SRSF11, Serine and arginine rich splicing factor 11 in Gallus gallus [A0A8V1A1H3]

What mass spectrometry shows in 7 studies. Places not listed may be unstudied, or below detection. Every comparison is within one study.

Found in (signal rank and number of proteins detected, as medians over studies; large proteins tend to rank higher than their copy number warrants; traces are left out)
midbrain [no. 380 of 5800 (1 study)]
brain [no. 1400 of 6300 (1 study)]
liver [no. 1500 of 5300 (1 study)]
DT40 cells [no. 1600 of 5100 (2 studies, 1000 to 2200)]
bursa of Fabricius (Gallus gallus with Reticuloendotheliosis virus) [no. 2700 of 5600 (1 study)]

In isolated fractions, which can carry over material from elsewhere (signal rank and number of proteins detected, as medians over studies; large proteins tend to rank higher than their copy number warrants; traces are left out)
DT40 cells, chromatin [no. 560 of 4200 (1 study)]

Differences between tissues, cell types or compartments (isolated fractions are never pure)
migrasomes (collagen) vs cell body, in Gallus gallus embryo cells: 2.5-fold lower (n=3)
migrasomes (trypsin) vs cell body, in Gallus gallus embryo cells: 2.6-fold lower (n=2)